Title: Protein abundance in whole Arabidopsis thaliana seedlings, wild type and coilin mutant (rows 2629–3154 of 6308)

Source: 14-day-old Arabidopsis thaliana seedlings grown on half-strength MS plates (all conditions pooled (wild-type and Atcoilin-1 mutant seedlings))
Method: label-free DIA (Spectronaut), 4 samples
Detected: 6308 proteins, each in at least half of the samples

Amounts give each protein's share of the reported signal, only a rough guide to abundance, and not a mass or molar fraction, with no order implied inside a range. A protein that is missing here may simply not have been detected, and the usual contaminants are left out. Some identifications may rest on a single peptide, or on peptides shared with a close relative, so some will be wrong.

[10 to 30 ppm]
2ODDC23.1 (Homoarginine-6-hydroxylase 2-ODD-C23.1); 4CL1 (4-coumarate--CoA ligase 1); 4CL2 (4-coumarate--CoA ligase 2); AAE17 (Probable acyl-activating enzyme 17, peroxisomal); AAO1 (Indole-3-acetaldehyde oxidase); AAO2 (Indole-3-acetaldehyde oxidase); AAP19-1 (AP-1 complex subunit sigma-1); ABA2 (Xanthoxin dehydrogenase); ABC1K3 (Protein ACTIVITY OF BC1 COMPLEX KINASE 3, chloroplastic); ABCB28 (ABC transporter B family member 28); ABCB4 (ABC transporter B family member 4); ABCF4 (ABC transporter F family member 4); ABCI20 (ABC transporter I family member 20); ACLA-2 (ATP-citrate synthase alpha chain protein 2); ACX2 (Acyl-coenzyme A oxidase 2, peroxisomal); AGD7 (ADP-ribosylation factor GTPase-activating protein AGD7); AGD8 (Probable ADP-ribosylation factor GTPase-activating protein AGD8).
AGT3 (Alanine--glyoxylate aminotransferase 2 homolog 2, mitochondrial); AHASS2 (Acetolactate synthase small subunit 2, chloroplastic); AHL (3',5'-bisphosphate nucleotidase AHL); AIG2C (Protein AIG2 C); AIG2LD (AIG2-like protein D); AKR2B (Ankyrin repeat domain-containing protein 2B); ALDH3I1 (Aldehyde dehydrogenase family 3 member I1, chloroplastic); ALY3 (THO complex subunit 4C); AMC1 (Metacaspase-1); ANN4 (Annexin D4); AP2M (AP-2 complex subunit mu); APL2 (Glucose-1-phosphate adenylyltransferase large subunit 2, chloroplastic); APX6 (Putative L-ascorbate peroxidase 6); ARF3 (ADP-ribosylation factor 3); ARP2 (Large ribosomal subunit protein uL3y); ASB1 (Anthranilate synthase beta subunit 1, chloroplastic); At1g02360 (Glycoside hydrolase family 19 catalytic domain-containing protein).
At1g02475 (Polyketide cyclase/dehydrase and lipid transport superfamily protein); At1g03100 (Pentatricopeptide repeat-containing protein At1g03100, mitochondrial); AT1G03110.1; At1g03900 (Uncharacterized protein At1g03900); At1g04850 (UBA domain-containing protein); At1g06650 (1-aminocyclopropane-1-carboxylate oxidase homolog 3); At1g07080 (At1g07080/F10K1_15); AT1G07170.1; At1g09150 ((thale cress) hypothetical protein); At1g09740 ((thale cress) hypothetical protein); AT1G09850.1; At1g10510 (Emb2004); At1g14210 (Uncharacterized protein); At1g14345 (NAD(P)-linked oxidoreductase superfamily protein); At1g14650 (Probable splicing factor 3A subunit 1); At1g15060 (Alpha/beta hydrolase family protein); At1g16700 (NADH dehydrogenase [ubiquinone] iron-sulfur protein 8-B, mitochondrial).
At1g20760 (Uncharacterized protein At1g20760); At1g21080 (At1g21080/T22I11_9); At1g21400 (2-oxoisovalerate dehydrogenase subunit alpha 1, mitochondrial); At1g21770 (Acyl-CoA N-acyltransferases (NAT) superfamily protein); At1g22440 (Alcohol dehydrogenase-like 2); At1g23440 ((thale cress) hypothetical protein); At1g26460 (Pentatricopeptide repeat-containing protein At1g26460, mitochondrial); At1g27385 (Uncharacterized protein At1g27385); At1g27530 (Ubiquitin-fold modifier-conjugating enzyme 1); At1g28580 (GDSL esterase/lipase At1g28580); At1g28680 ((thale cress) hypothetical protein); At1g30910 (MOSC domain-containing protein); At1g31730 (AP-4 complex subunit epsilon); At1g42480 (TLR4 regulator/MIR-interacting MSAP protein); At1g43690 (Uncharacterized protein At1g43690); At1g44835 (YbaK/aminoacyl-tRNA synthetase-associated domain-containing protein); AT1G48620.1.
At1g51160 (Trafficking protein particle complex subunit); At1g52600 (Signal peptidase complex catalytic subunit SEC11); At1g53120 (RNA-binding S4 domain-containing protein); At1g56220 (Dormancy-associated protein homolog 3); At1g59960 (NADP-dependent oxidoreductase domain-containing protein); At1g60070 (AP-1 complex subunit gamma-2); At1g61900 (Uncharacterized GPI-anchored protein At1g61900); At1g64710 (Alcohol dehydrogenase-like 4); At1g64760 (Glucan endo-1,3-beta-glucosidase 8); At1g64880 (S5 DRBM domain-containing protein); At1g66520 (Methionyl-tRNA formyltransferase, mitochondrial); At1g66530 (Arginine--tRNA ligase, cytoplasmic); At1g67350 (At1g67350); At1g67950 (RRM domain-containing protein); At1g68730 (DNL-type domain-containing protein); AT1G70770.1; At1g72880 (AT1G72880 protein).
At1g72910 (Disease resistance protein, putative); At1g73180 (Eukaryotic translation initiation factor 2A); At1g75040 (Pathogenesis-related protein 5); At1g78140 (Uncharacterized methyltransferase At1g78140, chloroplastic); At1g79990 (Coatomer subunit beta'-1); At2g01190 (AT2G01190 protein); At2g03980 (GDSL esterase/lipase At2g03980); At2g04230 (F-box/FBD/LRR-repeat protein At2g04230); At2g07360 (Uncharacterized protein At2g07360); At2g15860 (DUF7798 domain-containing protein); At2g16940 (At2g16940); At2g25280 (Protein MEMO1); At2g25670 ((thale cress) hypothetical protein); At2g25950 (PITH domain protein (DUF1000)); At2g27900 (AT2G27900 protein); At2g31350 (Hydroxyacylglutathione hydrolase 2, mitochondrial); AT2G32090.1.
At2g33840 (Tyrosine--tRNA ligase 1, cytoplasmic); At2g33845 (Expressed protein); At2g34250 (AT2G34250 protein); AT2G34510.1; At2g34560 ((thale cress) hypothetical protein); At2g37240 (Thioredoxin-like protein AAED1, chloroplastic); AT2G37970.1; At2g39630 (Nucleotide-diphospho-sugar transferases superfamily protein); At2g40730 (CTEXP); At2g42710 (Uncharacterized protein At2g42710); At2g46140 (Desiccation-related protein At2g46140); At2g47380/At3g62400 (Probable cytochrome c oxidase subunit 5C-1); At3g01590 (glucose-6-phosphate 1-epimerase); At3g02740 (Peptidase A1 domain-containing protein); AT3G04260.1; At3g04480 (Diphthine--ammonia ligase); At3g04780 (PITH domain-containing protein At3g04780).
At3g06770 (Pectin lyase-like superfamily protein); At3g07170 (AT3G07170 protein); At3g07570 (Cytochrome b561 and DOMON domain-containing protein At3g07570); At3g07640 ((thale cress) hypothetical protein); At3g07660 (Flocculation protein (DUF1296)); At3g08947 (ARM repeat superfamily protein); At3g10020 (Plant/protein); At3g12345 ((thale cress) hypothetical protein); At3g14920 (Peptide N-acetyl-beta-D-glucosaminyl asparaginase amidase A N-terminal domain-containing protein); At3g15260 (Probable protein phosphatase 2C 39); AT3G15480.1; At3g15680 (At3g15680); At3g15810 (Protein LURP-one-related 12); At3g16850 (Pectin lyase-like superfamily protein); At3g17770 (At3g17770); AT3G18035.1; At3g19000 (2-oxoglutarate (2OG) and Fe(II)-dependent oxygenase superfamily protein).
At3g19010 (Fe2OG dioxygenase domain-containing protein); At3g19810 (Large ribosomal RNA subunit accumulation protein YCED homolog 1, chloroplastic); At3g21140 (Pyridoxamine 5'-phosphate oxidase family protein); At3g21300 (Uncharacterized protein At3g21300); AT3G23640.1; At3g25150 (AT3g25150/MJL12_9); At3g27570 (AT3g27570/MMJ24_12); At3g28760 (3-dehydroquinate synthase); At3g32930 (6,7-dimethyl-8-ribityllumazine synthase); At3g45050 (At3g45050); At3g46100 (Histidine--tRNA ligase, chloroplastic/mitochondrial); AT3G50590.1; At3g51000 (soluble epoxide hydrolase); At3g56290 (GATA-type transcription activator N-terminal domain-containing protein); At3g59780 (Rhodanese/Cell cycle control phosphatase superfamily protein); At3g61870 (Plant/protein); At3g62810 ((thale cress) hypothetical protein).
At4g01700 (Glycoside hydrolase family 19 catalytic domain-containing protein); At4g01883 (Coenzyme Q-binding protein COQ10 START domain-containing protein); At4g03020 (Transducin family protein); At4g05150 (Uncharacterized protein AT4g05150); At4g05400 (At4g05400); At4g12340 (AT4g12340/T4C9_180); At4g12600 (Ribosomal protein L7Ae/L30e/S12e/Gadd45 family protein); At4g13350 (Uncharacterized protein AT4g13350); At4g13720 (Inosine triphosphate pyrophosphatase); At4g13860 (RNA-binding (RRM/RBD/RNP motifs) family protein); At4g17260 (L-lactate dehydrogenase); At4g17470 (Alpha/beta-Hydrolases superfamily protein); At4g20840 (Berberine bridge enzyme-like 21); At4g21105 (Cytochrome-c oxidase/ electron carrier); At4g22513 (Bifunctional inhibitor/lipid-transfer protein/seed storage 2S albumin superfamily protein); At4g23500 (Pectin lyase-like superfamily protein); At4g23730 (glucose-6-phosphate 1-epimerase).
At4g27640 (AT4G27640 protein); At4g28100 (Uncharacterized GPI-anchored protein At4g28100); At4g29690 (At4g29690); At4g30140 (GDSL esterase/lipase At4g30140); At4g31140 (Glucan endo-1,3-beta-glucosidase 5); At4g31490 (Coatomer subunit beta-2); At4g31810 (Small ribosomal subunit protein mS47); At4g33360 (Uncharacterized protein At4g33360); At4g33500 (Probable protein phosphatase 2C 62); At4g34150 (At4g34150); At4g34920 (Phosphatidylinositol-specific phospholipase C X domain-containing protein); At4g37210 (Tetratricopeptide SHNi-TPR domain-containing protein); At4g39280 (Phenylalanine--tRNA ligase alpha subunit, cytoplasmic); At4g39860 (DUF4057 domain-containing protein); At5g02050 (At5g02050); At5g02280 (Trafficking protein particle complex subunit); At5g04420 (Acyl-CoA-binding domain-containing protein).
At5g05200 (Uncharacterized aarF domain-containing protein kinase At5g05200, chloroplastic); At5g05960 (AT5G05960 protein); At5g10830 ((thale cress) hypothetical protein); At5g11340 (Acyl-CoA N-acyltransferases (NAT) superfamily protein); At5g11560 (ER membrane protein complex subunit 1); At5g11770 (NADH dehydrogenase [ubiquinone] iron-sulfur protein 7, mitochondrial); At5g12410 (THUMP domain-containing protein); At5g14790 (TOG domain-containing protein); At5g15910 (NAD(P)-binding Rossmann-fold superfamily protein); At5g17000 (2-alkenal reductase [NAD(P)(+)]); At5g19050 (Uncharacterized protein); At5g19150 (ATP-dependent (S)-NAD(P)H-hydrate dehydratase); At5g21105 (L-ascorbate oxidase); At5g24460 (Uncharacterized protein); At5g28740 (Uncharacterized protein); At5g34940 (Heparanase-like protein 3); AT5G37360.1.
At5g38890 (At5g38890); At5g39080 (Uncharacterized protein); At5g42220 (AT5g42220/K5J14_2); At5g42250 (Alcohol dehydrogenase-like 7); At5g42770 ((thale cress) hypothetical protein); At5g44730 ((thale cress) hypothetical protein); At5g45950 (GDSL esterase/lipase At5g45950); At5g46420 (Uncharacterized protein At5g46420); At5g46580 (Pentatricopeptide repeat-containing protein At5g46580, chloroplastic); AT5G47860.1; At5g48335 (At5g48335); At5g48790 (LOW PSII ACCUMULATION protein (DUF1995)); At5g49980 (Transport inhibitor response 1-like protein); At5g51010 (Rubredoxin-like superfamily protein); At5g53330 ((thale cress) hypothetical protein); At5g57460 (AT5G57460 protein); At5g57700 (Sialidase domain-containing protein).
AT5G57860.1; At5g58030 (Trafficking protein particle complex subunit); At5g61510 (Probable quinone oxidoreductase); At5g63180 (Probable pectate lyase 22); At5g64380 (fructose-bisphosphatase); At5g67150 (HXXXD-type acyl-transferase family protein); ATAB2 (Protein TAB2 homolog, chloroplastic); AtChr1@30100671@30103941; ATO (Splicing factor SF3a60 homolog); atpI (ATP synthase subunit a, chloroplastic); ATS3B (Embryo-specific protein ATS3B); AUG3 (AUGMIN subunit 3); AXR1 (NEDD8-activating enzyme E1 regulatory subunit AXR1); BAM5 (Beta-amylase 5); BCE2 (Lipoamide acyltransferase component of branched-chain alpha-keto acid dehydrogenase complex, mitochondrial); BCHC2 (BEACH domain-containing protein C2); BETAA-AD (Beta-adaptin-like protein A).
BETAC-AD (Beta-adaptin-like protein C); BGAL12 (Beta-galactosidase 12); BGAL8 (Beta-galactosidase 8); BGAL9 (Beta-galactosidase 9); BGLU29 (Beta-glucosidase 29); BGLU40 (Beta-glucosidase 40); BGLU44 (Beta-glucosidase 44); BIG (Auxin transport protein BIG); CBP20 (Nuclear cap-binding protein subunit 2); CBSX1 (CBS domain-containing protein CBSX1, chloroplastic); CCR4-2 (Carbon catabolite repressor protein 4 homolog 2); CDC48E (Cell division control protein 48 homolog E); CDC5 (Cell division cycle 5-like protein); CEQORH (Chloroplast envelope quinone oxidoreductase homolog); CFIS2 (Pre-mRNA cleavage factor Im 25 kDa subunit 2); CHS (Chalcone synthase); CID11 (Polyadenylate-binding protein-interacting protein 11).
CINV2 (Alkaline/neutral invertase CINV2); CJD1 (Protein CHLOROPLAST J-LIKE DOMAIN 1, chloroplastic); CKS1 (Cyclin-dependent kinases regulatory subunit 1); CLB (Calcium-dependent lipid-binding protein); CLC2 (Clathrin light chain 2); CML27 (Probable calcium-binding protein CML27); CML49 (Probable calcium-binding protein CML49); COAD (Phosphopantetheine adenylyltransferase); COG0212 (5-formyltetrahydrofolate cyclo-ligase-like protein COG0212); COG5 (Conserved oligomeric Golgi complex subunit 5); COI1 (Coronatine-insensitive protein 1); COX5B-2 (Cytochrome c oxidase subunit 5b-2, mitochondrial); CPK3 (Calcium-dependent protein kinase 3); CPK9 (Calcium-dependent protein kinase 9); CPN60B4 (Chaperonin 60 subunit beta 4, chloroplastic); CRRSP55 (Cysteine-rich repeat secretory protein 55); CRY1 (Cryptochrome-1).
CSN2 (COP9 signalosome complex subunit 2); CSN5A (COP9 signalosome complex subunit 5a); CSN7 (COP9 signalosome complex subunit 7); CTPA1 (Carboxyl-terminal-processing peptidase 1, chloroplastic); CuAOalpha2 (Amine oxidase [copper-containing] alpha 2, peroxisomal); CYC1-2 (Cytochrome c1 2, heme protein, mitochondrial); CYP73A5 (Trans-cinnamate 4-monooxygenase); D14 (Strigolactone esterase D14); DAPB2 (4-hydroxy-tetrahydrodipicolinate reductase 2, chloroplastic); DCI1 (Delta(3,5)-Delta(2,4)-dienoyl-CoA isomerase, peroxisomal); DEGP7 (Protease Do-like 7); DEK4 (DEK domain-containing chromatin-associated protein 4); DELTA-OAT (Ornithine aminotransferase, mitochondrial); DIR6 (Dirigent protein 6); DXS (1-deoxy-D-xylulose-5-phosphate synthase, chloroplastic); ECHIA (Probable enoyl-CoA hydratase 1, peroxisomal); ECT2 (YTH domain-containing protein ECT2).
EFTS (Elongation factor Ts, mitochondrial); EIF2A (Eukaryotic translation initiation factor 2 subunit alpha); EIF4B1 (Eukaryotic translation initiation factor 4B1); EIF4B2 (Eukaryotic translation initiation factor 4B2); EIF4B3 (Eukaryotic translation initiation factor 4B3); EMB514 (Protein EMBRYO DEFECTIVE 514); EML (Embryogenesis-like protein); ENO3 (Cytosolic enolase 3); EPSIN1 (Clathrin interactor EPSIN 1); ETFA (Electron transfer flavoprotein subunit alpha, mitochondrial); ETFB (Electron transfer flavoprotein subunit beta, mitochondrial); EXL2 (Protein EXORDIUM-like 2); EXL4 (Protein EXORDIUM-like 4); FATA (Oleoyl-acyl carrier protein thioesterase 1, chloroplastic); FAX2 (Protein FATTY ACID EXPORT 2, chloroplastic); FDC1 (Ferredoxin C 1, chloroplastic); FIM1 (Fimbrin-1).
FIP37 (FKBP12-interacting protein of 37 kDa); FLN1 (Fructokinase-like 1, chloroplastic); FLU (Protein FLUORESCENT IN BLUE LIGHT, chloroplastic); FMOGS-OX2 (Flavin-containing monooxygenase FMO GS-OX2); FPP6 (Filament-like plant protein 6); FREE1 (Protein FREE1); FYPP3 (Phytochrome-associated serine/threonine-protein phosphatase 3); GAMMACAL2 (Gamma carbonic anhydrase-like 2, mitochondrial); GEM (GLABRA2 expression modulator); GGP3 (Gamma-glutamyl peptidase 3); GID8 (Protein GID8 homolog); GLCAK1 (Glucuronokinase 1); GPX8 (Probable glutathione peroxidase 8); GRH1 (GRR1-like protein 1); GRXC1 (Glutaredoxin-C1); GSNAP (Gamma-soluble NSF attachment protein); GSTU22 (Glutathione S-transferase U22).
GSTU26 (Glutathione S-transferase U26); GYRBM (DNA gyrase subunit B, mitochondrial); HAG2 (Histone acetyltransferase type B catalytic subunit); HDT1 (Histone deacetylase HDT1); HEMA1 (Glutamyl-tRNA reductase 1, chloroplastic); HGO (Homogentisate 1,2-dioxygenase); HHT1 (Omega-hydroxypalmitate O-feruloyl transferase); HIPL2 (HIPL2 protein); HMGB4 (High mobility group B protein 4); HP30-2 (Chloroplastic import inner membrane translocase subunit HP30-2); HSP70-17 (Heat shock 70 kDa protein 17); HTD1 (Protein HEAT STRESS TOLERANT DWD 1); HXK1 (Hexokinase-1); IF3-4 (Translation initiation factor IF3-4, chloroplastic); IGMT1 (Indole glucosinolate O-methyltransferase 1); ILL4 (IAA-amino acid hydrolase ILR1-like 4); IMPA3 (Importin subunit alpha-3).
ISU1 (Iron-sulfur cluster assembly protein 1); JAL10 (Jacalin-related lectin 10); JMJ30 (Lysine-specific demethylase JMJ30); KDSA1 (2-dehydro-3-deoxyphosphooctonate aldolase 1); KDSA2 (2-dehydro-3-deoxyphosphooctonate aldolase 2); KIN14B (Kinesin-like protein KIN-14B); LA1 (La protein 1); LACS2 (Long chain acyl-CoA synthetase 2); LACS6 (Long chain acyl-CoA synthetase 6, peroxisomal); LESV (Protein LIKE EARLY STARVATION, chloroplastic); LHCA6 (Photosystem I chlorophyll a/b-binding protein 6, chloroplastic); LHCB4.3 (Chlorophyll a-b binding protein CP29.3, chloroplastic); LSM3B (Sm-like protein LSM3B); LSM4 (Sm-like protein LSM4); LSM8 (Sm-like protein LSM8); LTP4 (Non-specific lipid-transfer protein 4); MAP1A (Methionine aminopeptidase 1A).
MAP2B (Methionine aminopeptidase 2B); MAP70.1 (Microtubule-associated protein 70-1); MCCB (Methylcrotonoyl-CoA carboxylase beta chain, mitochondrial); MDAR4 (Monodehydroascorbate reductase 4, peroxisomal); MFP1 (MAR-binding filament-like protein 1); MIC60 (MICOS complex subunit MIC60, mitochondrial); MKK1 (Mitogen-activated protein kinase kinase 1); MLP28 (MLP-like protein 28); MORF1 (Multiple organellar RNA editing factor 1, mitochondrial); MOS11 (Protein MODIFIER OF SNC1 11); MPC4 (Mitochondrial pyruvate carrier 4); MPK12 (Mitogen-activated protein kinase 12); MPPalpha2 (Probable mitochondrial-processing peptidase subunit alpha-2, chloroplastic/mitochondrial); MRSA2 (Peptide methionine sulfoxide reductase A2); MS3 (5-methyltetrahydropteroyltriglutamate--homocysteine methyltransferase 3, chloroplastic); MURE (UDP-N-acetylmuramoyl-L-alanyl-D-glutamate--2,6-diaminopimelate ligase MurE homolog, chloroplastic); NAA25 (N-terminal acetyltransferase B complex auxiliary subunit NAA25).
NADP-ME4 (NADP-dependent malic enzyme 4, chloroplastic); NCL (Sodium/calcium exchanger NCL); NCRK (Receptor-like serine/threonine-protein kinase NCRK); NFYC1/NFYC4 (Nuclear transcription factor Y subunit C-1); NFYC9 (Nuclear transcription factor Y subunit C-9); NHL3 (NDR1/HIN1-like protein 3); NLP2 (Deaminated glutathione amidase, chloroplastic/cytosolic); NSP4 (Thiohydroximate-O-sulfate sulfur/sulfate-lyase (nitrile-forming) NSP4); NTR1 (Thioredoxin reductase 1, mitochondrial); NUA (Nuclear-pore anchor); NUDT19 (Nudix hydrolase 19, chloroplastic); NUDT23 (Nudix hydrolase 23, chloroplastic); NUP155 (Nuclear pore complex protein NUP155); NUP50A (Nuclear pore complex protein NUP50A); ORRM6 (Organelle RRM domain-containing protein 6, chloroplastic); OTU5 (OVARIAN TUMOR DOMAIN-containing deubiquitinating enzyme 5); P4H4 (Probable prolyl 4-hydroxylase 4).
PAC (Protein PALE CRESS, chloroplastic); PAE12 (Pectin acetylesterase 12); PAH1 (Phosphatidate phosphatase PAH1); PAHX (Phytanoyl-CoA dioxygenase); PANK2 (Pantothenate kinase 2); PBP2 (PYK10-binding protein 2); PDIL1-6 (Protein disulfide isomerase-like 1-6); PDIL2-3 (Protein disulfide-isomerase 2-3); PDLP3 (Plasmodesmata-located protein 3); PDS5C (Sister chromatid cohesion protein PDS5 homolog C); PDX12 (Pyridoxal 5'-phosphate synthase-like subunit PDX1.2); PER3 (Peroxidase 3); PER38 (Peroxidase 38); PER42 (Peroxidase 42); PER50 (Peroxidase 50); PER51 (Peroxidase 51); PER56 (Peroxidase 56).
PEX7 (Peroxisome biogenesis protein 7); PFD5 (Prefoldin subunit 5); PI4KA1 (Phosphatidylinositol 4-kinase alpha 1); PIP1-5 (Probable aquaporin PIP1-5); PLGG1 (Plastidal glycolate/glycerate translocator 1, chloroplastic); PME17 (Probable pectinesterase/pectinesterase inhibitor 17); PP2A4 (Serine/threonine-protein phosphatase PP2A-4 catalytic subunit); PPC4-2 (Probable protein phosphatase 2C 21); PPC6-6 (Probable protein phosphatase 2C 1); PPCS1 (Phosphopantothenate--cysteine ligase 1); PPD2 (PsbP domain-containing protein 2, chloroplastic); PPH1 (Protein phosphatase 2C 57); PPT1 (Phosphoenolpyruvate/phosphate translocator 1, chloroplastic); PRP19A (Pre-mRNA-processing factor 19 homolog 1); PRS1 (Ribose-phosphate pyrophosphokinase 1, chloroplastic); PRS5 (Ribose-phosphate pyrophosphokinase 5, chloroplastic); PTAC2 (Pentatricopeptide repeat-containing protein At1g74850, chloroplastic).
PTEN2A (Phosphatidylinositol 3,4,5-trisphosphate 3-phosphatase and protein-tyrosine-phosphatase PTEN2A); PUB1 (Probable ubiquitin conjugation factor E4); PUX10 (Plant UBX domain-containing protein 10); PUX5 (Plant UBX domain-containing protein 5); PYD2 (Dihydropyrimidinase); RABA4B (Ras-related protein RABA4b); RABF2A (Ras-related protein RABF2a); RABG3A (Ras-related protein RABG3a); RAD50 (DNA repair protein RAD50); RAE1 (Protein RAE1); RANBP1C (Ran-binding protein 1 homolog c); RANGAP2 (RAN GTPase-activating protein 2); RBP47A (Polyadenylate-binding protein RBP47A); RBP47C (Polyadenylate-binding protein RBP47C); REC3 (Protein REDUCED CHLOROPLAST COVERAGE 3); RFC3 (Protein REGULATOR OF FATTY ACID COMPOSITION 3, chloroplastic); RGTA1 (Geranylgeranyl transferase type-2 subunit alpha 1).
RGTB1 (Geranylgeranyl transferase type-2 subunit beta 1); RH26 (DEAD-box ATP-dependent RNA helicase 26); RIBA3 (Monofunctional riboflavin biosynthesis protein RIBA 3, chloroplastic); RIN1 (RuvB-like protein 1); RNU1 (U1 small nuclear ribonucleoprotein 70 kDa); RPL10AC (Large ribosomal subunit protein uL1x); RPN1B (26S proteasome non-ATPase regulatory subunit 2 homolog B); rpoB (DNA-directed RNA polymerase subunit beta); RPP1C (Large ribosomal subunit protein P1y); RPS25E (Small ribosomal subunit protein eS25w); RS2Z33 (Serine/arginine-rich splicing factor RS2Z33); SAD2 (Importin beta-like SAD2); SBT3.13 (Subtilisin-like protease SBT3.13); SCL30 (Serine/arginine-rich SC35-like splicing factor SCL30); SCL5 (Scarecrow-like protein 5); SCPL11 (Serine carboxypeptidase-like 11); SCPL2/SCPL1 (Serine carboxypeptidase-like 2).
SCPL50 (Serine carboxypeptidase-like 50); SDR (Tropinone reductase homolog At2g29360); SE (Serrate RNA effector molecule); SEC15B (Exocyst complex component SEC15B); SEC23D (Protein transport protein SEC23 D); SEC24C (Protein transport protein SEC24 C); SEC3A (Exocyst complex component SEC3A); SEC6 (Exocyst complex component SEC6); SEOA (Protein SIEVE ELEMENT OCCLUSION A); SGPP (Haloacid dehalogenase-like hydrolase domain-containing protein Sgpp); SKD1 (Protein SUPPRESSOR OF K(+) TRANSPORT GROWTH DEFECT 1); SMD1A (Small nuclear ribonucleoprotein SmD1a); SMD1B (Small nuclear ribonucleoprotein SmD1b); SMD3B (Small nuclear ribonucleoprotein SmD3b); SMT1 (Cycloartenol-C-24-methyltransferase); SNAT2 (GCN5-related N-acetyltransferase 1, chloroplastic); SNX2A (Sorting nexin 2A).
SOT11 (Cytosolic sulfotransferase 11); SRP-54C (Signal recognition particle subunit SRP54 3); SS4 (Probable starch synthase 4, chloroplastic/amyloplastic); SSL11 (Protein STRICTOSIDINE SYNTHASE-LIKE 11); STA1 (Protein STABILIZED1); STY46 (Serine/threonine-protein kinase STY46); SUS4 (Sucrose synthase 4); SYNC3 (Asparagine--tRNA ligase, cytoplasmic 3); SYP132 (Syntaxin-132); TAF15B (Transcription initiation factor TFIID subunit 15b); TFCA (Tubulin-folding cofactor A); TIF4A-3 (Eukaryotic initiation factor 4A-3); TIM10 (Mitochondrial import inner membrane translocase subunit TIM10); TIP41L (TIP41-like protein); TMK4 (Receptor-like kinase TMK4); TMN1 (Transmembrane 9 superfamily member 1); TMN9 (Transmembrane 9 superfamily member 9).
TOC34 (Translocase of chloroplast 34, chloroplastic); TOL3 (TOM1-like protein 3); TOPP2 (Serine/threonine-protein phosphatase PP1 isozyme 2); TOPP5 (Serine/threonine-protein phosphatase PP1 isozyme 5); TPS9 (Probable alpha,alpha-trehalose-phosphate synthase [UDP-forming] 9); TRM112A (Multifunctional methyltransferase subunit TRM112 homolog A); TRM9 (tRNA (carboxymethyluridine(34)-5-O)-methyltransferase); TRZ2 (tRNase Z TRZ2, chloroplastic); TTL (Uric acid degradation bifunctional protein TTL); UBA2C (UBP1-associated protein 2C); UBC35 (Ubiquitin-conjugating enzyme E2 35); UBC4 (Ubiquitin-conjugating enzyme E2 4); UBP8 (Ubiquitin carboxyl-terminal hydrolase 8); UCH2 (Ubiquitin carboxyl-terminal hydrolase 2); UGD1 (UDP-glucose 6-dehydrogenase 1); UGE2 (UDP-glucose 4-epimerase 2); UGT73B1 (UDP-glycosyltransferase 73B1).
UGT78D1 (Flavonol-3-O-rhamnosyltransferase); UGT85A1 (UDP-glycosyltransferase 85A1); UGT87A1 (UDP-glycosyltransferase 87A1); UPF1 (Regulator of nonsense transcripts 1 homolog); UPL2 (E3 ubiquitin-protein ligase UPL2); VAMP711 (Vesicle-associated membrane protein 711); VAMP722 (Vesicle-associated membrane protein 722); VAR3 (Zinc finger protein VAR3, chloroplastic); VHA-d1 (V-type proton ATPase subunit d1); VHA-E3 (V-type proton ATPase subunit E3); VPS2.1 (Vacuolar protein sorting-associated protein 2 homolog 1); VPS29 (Vacuolar protein sorting-associated protein 29); VTI12 (Vesicle transport v-SNARE 12); WDL5 (Protein WVD2-like 5); WLIM2B (LIM domain-containing protein WLIM2b); XRN3 (5'-3' exoribonuclease 3).